== Midasin (CG13185) in Drosophila melanogaster ==

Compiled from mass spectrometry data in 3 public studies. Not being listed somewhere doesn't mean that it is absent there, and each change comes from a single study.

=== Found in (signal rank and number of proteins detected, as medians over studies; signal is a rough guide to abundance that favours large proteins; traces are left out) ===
* S2R+ cells; #280 of 4200 (1 study)
* whole body; #2000 of 3100 (1 study)

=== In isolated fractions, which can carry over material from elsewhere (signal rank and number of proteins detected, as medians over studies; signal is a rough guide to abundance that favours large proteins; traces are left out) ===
* S2 cells, lipid droplets; #940 of 4100 (1 study)